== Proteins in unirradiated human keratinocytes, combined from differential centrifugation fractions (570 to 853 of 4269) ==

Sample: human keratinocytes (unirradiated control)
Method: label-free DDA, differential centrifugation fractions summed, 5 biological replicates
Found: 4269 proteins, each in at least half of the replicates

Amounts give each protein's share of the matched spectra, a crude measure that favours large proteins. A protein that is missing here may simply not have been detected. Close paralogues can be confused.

570. RPL13A/RPL13AP3: 0.044%
571. NSFL1C: 0.044%
572. RBBP7: 0.044%
573. SUPT16H: 0.044%
574. EDC4: 0.044%
575. CLUH/PCDHAC2: 0.044%
576. ITPA: 0.044%
577. IMPDH2: 0.044%
578. FLOT2: 0.044%
579. IGF2BP3/IGF2BP1: 0.044%
580. ATP1B3: 0.044%
581. NDUFA8: 0.044%
582. SOD1: 0.043%
583. NHERF1: 0.043%
584. SLC25A24: 0.043%
585. SMC4: 0.043%
586. UBR4: 0.043%
587. RPL27A: 0.043%
588. ANXA5: 0.043%
589. EFHD2/EFHD1: 0.043%
590. DECR1: 0.043%
591. TPM3: 0.043%
592. DTX3L: 0.043%
593. SNRPD3: 0.043%
594. MOGS: 0.043%
595. H3C1/H3-4/H3-5: 0.043%
596. RPS28: 0.043%
597. MARS1: 0.043%
598. RPS2: 0.043%
599. DDOST: 0.043%
600. ABCF1: 0.043%
601. DSTN: 0.043%
602. EML4: 0.043%
603. NAP1L4: 0.043%
604. RPS9: 0.042%
605. PPP1R13L: 0.042%
606. DHX15: 0.042%
607. CDV3: 0.042%
608. EIF5: 0.042%
609. IDH3A: 0.042%
610. MTDH: 0.042%
611. SEC24C: 0.042%
612. FEN1: 0.042%
613. COLGALT1: 0.042%
614. SQSTM1: 0.042%
615. PSMA2: 0.041%
616. SH3GLB2: 0.041%
617. ANXA7: 0.041%
618. DDX21: 0.041%
619. IARS2: 0.041%
620. RPL28: 0.041%
621. TPD52L2: 0.041%
622. ECPAS: 0.041%
623. CA2: 0.041%
624. ARPC2: 0.041%
625. DCTN2: 0.041%
626. PSAT1: 0.041%
627. GOT1: 0.041%
628. SERPINB13: 0.041%
629. NAPA/NAPB: 0.041%
630. CPT1A: 0.041%
631. LTA4H: 0.041%
632. EPCAM: 0.041%
633. COX5A: 0.04%
634. RHOG: 0.04%
635. HLA-B: 0.04%
636. DSG3: 0.04%
637. NOP56: 0.04%
638. NOMO3/NOMO2: 0.04%
639. RAB5C: 0.04%
640. SF1: 0.04%
641. RPL22/RPL22L1: 0.04%
642. CS: 0.04%
643. ATP1B1: 0.04%
644. HMGB2: 0.04%
645. TOMM34: 0.04%
646. RNPEP: 0.04%
647. EIF3H: 0.04%
648. PDHB: 0.04%
649. ATP5PD: 0.04%
650. RALY: 0.04%
651. GSPT1: 0.04%
652. PSMC1: 0.04%
653. BCAM: 0.04%
654. RANBP1: 0.04%
655. MARCKS: 0.039%
656. RAB2A: 0.039%
657. SEPTIN11: 0.039%
658. NHSL3: 0.039%
659. CLINT1: 0.039%
660. COTL1: 0.039%
661. PSMA5: 0.039%
662. UFL1: 0.039%
663. PDLIM5: 0.039%
664. ABCE1: 0.039%
665. EIF6: 0.039%
666. SLC25A3: 0.039%
667. COX6B1: 0.039%
668. SCFD1: 0.039%
669. HLA-H/HLA-C: 0.039%
670. CNN2: 0.039%
671. ARPC3: 0.039%
672. TAOK3: 0.038%
673. SPATS2L: 0.038%
674. PRDX3: 0.038%
675. MYL12B/MYL12A: 0.038%
676. LMAN2: 0.038%
677. PAFAH1B1: 0.038%
678. SLC25A13: 0.038%
679. ABI1: 0.038%
680. RBM14: 0.038%
681. CNBP: 0.038%
682. GLG1: 0.038%
683. FMR1: 0.038%
684. FLII: 0.038%
685. STOML2: 0.038%
686. SNRPD2: 0.038%
687. SEC23A: 0.038%
688. STK24: 0.038%
689. LRRC47: 0.038%
690. FKBP15: 0.038%
691. PTGES2: 0.038%
692. LGALS3BP: 0.038%
693. DYNC1I2: 0.038%
694. PSMD3: 0.037%
695. CBX3: 0.037%
696. MDH1: 0.037%
697. SPTLC1: 0.037%
698. AKR1A1: 0.037%
699. DNAJC7: 0.037%
700. RAB1A: 0.037%
701. TMSB4X: 0.037%
702. SLK: 0.037%
703. DLAT: 0.037%
704. EIF4A3: 0.037%
705. PRRC2C: 0.037%
706. RAP1BL/RAP1B: 0.037%
707. AHSA1: 0.037%
708. SMC1A: 0.037%
709. SLC7A5/SLC7A6/SLC7A7: 0.037%
710. RPS27: 0.037%
711. SRSF3: 0.036%
712. EIF4G2: 0.036%
713. VARS1: 0.036%
714. MCM4/MCM8: 0.036%
715. CHCHD3: 0.036%
716. DNAJA1: 0.036%
717. SERPINI2/SERPINB1: 0.036%
718. TMOD1/TMOD3: 0.036%
719. NUP93: 0.036%
720. GPRC5A: 0.036%
721. SCEL: 0.036%
722. LRRFIP1: 0.036%
723. HSP90AB2P: 0.036%
724. RPS16: 0.036%
725. ADAR: 0.036%
726. NCKAP1: 0.036%
727. PCNA: 0.036%
728. LDHB: 0.036%
729. ARPC4: 0.036%
730. MAVS: 0.036%
731. RPS15: 0.036%
732. HNRNPAB: 0.036%
733. RPS23: 0.035%
734. PRPF6: 0.035%
735. BCAP31: 0.035%
736. PUF60: 0.035%
737. ACTR1A: 0.035%
738. VAPA: 0.035%
739. IGF2BP2: 0.035%
740. INF2: 0.035%
741. CAMK2B/CAMK2G/CAMK2D: 0.035%
742. PSMD7: 0.035%
743. ALDH18A1: 0.034%
744. RPL24: 0.034%
745. MAOA: 0.034%
746. RPL38: 0.034%
747. ZYX: 0.034%
748. ATP6V1H: 0.034%
749. SUCLG1: 0.034%
750. PTBP3: 0.034%
751. MINK1: 0.034%
752. RPA1: 0.034%
753. PACSIN2: 0.034%
754. SNRNP70: 0.034%
755. TECR: 0.034%
756. BAIAP2L1: 0.034%
757. ZNF185: 0.034%
758. NDUFS3: 0.034%
759. ITGAV: 0.034%
760. FHL2: 0.034%
761. HNRNPUL1: 0.034%
762. SF3A1: 0.034%
763. XRN2: 0.034%
764. TCOF1: 0.034%
765. TNS3: 0.034%
766. RANGAP1: 0.034%
767. SLC1A5: 0.034%
768. RTN4: 0.033%
769. ERH: 0.033%
770. PSAP: 0.033%
771. VDAC3: 0.033%
772. MPP7: 0.033%
773. PSMA3: 0.033%
774. CNPY2: 0.033%
775. EMC1: 0.033%
776. RPL36: 0.033%
777. LETM1: 0.033%
778. RAB1C/RAB1B: 0.033%
779. SEPTIN8: 0.033%
780. MICALL2/MICALL1: 0.033%
781. MEAK7: 0.033%
782. MT-CO2: 0.033%
783. MTCH2: 0.033%
784. EDF1: 0.033%
785. SSRP1: 0.033%
786. RAP2B: 0.033%
787. PGLS: 0.033%
788. PSMB1: 0.033%
789. ACAD9: 0.033%
790. NNT: 0.032%
791. MPRIP: 0.032%
792. SNCG: 0.032%
793. DCTN1: 0.032%
794. RAB11A/RAB11B: 0.032%
795. UACA: 0.032%
796. NUCB1: 0.032%
797. RPL29: 0.032%
798. BTF3: 0.032%
799. MCM7: 0.032%
800. PRDX4: 0.032%
801. PSME3: 0.032%
802. AKAP13: 0.032%
803. SNRPB/SNRPN: 0.032%
804. PDAP1: 0.032%
805. EIF1: 0.032%
806. AK4: 0.032%
807. HMOX2: 0.032%
808. EIF4H: 0.032%
809. EIF2AK2: 0.032%
810. TTLL12: 0.032%
811. PRPF4: 0.032%
812. TMED9: 0.032%
813. TUBA1C: 0.032%
814. F3: 0.032%
815. NDUFA9: 0.032%
816. SRSF7: 0.031%
817. IPO7: 0.031%
818. HMGB3: 0.031%
819. DLST: 0.031%
820. PSMD13: 0.031%
821. SMC3: 0.031%
822. PLCB3: 0.031%
823. BCLAF1: 0.031%
824. CCDC47: 0.031%
825. SCP2: 0.031%
826. HADH: 0.031%
827. SEC23B: 0.031%
828. ARHGDIA: 0.031%
829. OAS3: 0.031%
830. ANXA3: 0.031%
831. STAT1: 0.031%
832. MCM2: 0.031%
833. FBP1: 0.031%
834. SERPINB6: 0.031%
835. NIT2: 0.031%
836. RCN1: 0.031%
837. SLC25A11: 0.031%
838. DNAJC9: 0.031%
839. SGPL1: 0.031%
840. YARS1: 0.031%
841. NUDC: 0.031%
842. CHMP4B: 0.031%
843. RANBP2: 0.03%
844. USP5: 0.03%
845. PSMB8: 0.03%
846. HSDL2: 0.03%
847. TNPO1: 0.03%
848. CSDE1: 0.03%
849. NOP2: 0.03%
850. ANP32B: 0.03%
851. SNX6: 0.03%
852. GALNT3: 0.03%
853. METAP2: 0.03%